# baeR – Transcriptional regulatory protein BaeR, Escherichia coli [P69228]

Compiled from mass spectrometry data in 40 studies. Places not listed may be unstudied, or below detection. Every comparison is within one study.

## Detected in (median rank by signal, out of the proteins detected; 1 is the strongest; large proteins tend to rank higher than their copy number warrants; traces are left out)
- cultured cells (Escherichia coli with Escherichia virus T7) [no. 1100 of 2700 (1 study)]
- cultured cells [no. 1000 of 2000 (33 studies, middle half 860 to 1200)]
- biofilm [no. 1300 of 2400 (1 study)]
- cultured cells (Escherichia coli with Escherichia phage hildybeyeler) [no. 1400 of 2400 (1 study)]

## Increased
- Escherichia coli K-12 cells growing in LB | 90 min outgrowth vs stationary phase (0 min) | 4x (n=2)
- engineered E. coli strain MX203 cultures | 0.5 mM IPTG vs no IPTG, phaB plasmid | 2.1x (n=3)

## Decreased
- Escherichia coli W3110 Δrha cells carrying a rhamnose-inducible expression vector, grown in LB | periplasmic hGH production (Hbp signal peptide) vs empty vector | quantified only in empty vector (n=3)
- Escherichia coli W3110 Δrha cells carrying a rhamnose-inducible expression vector, grown in LB | periplasmic hGH production (PhoA signal peptide) vs empty vector | quantified only in empty vector (n=3)
- engineered formatotrophic Escherichia coli K4 strains | evolved K4Me2 vs K4e parental strain | 2.1x (n=3)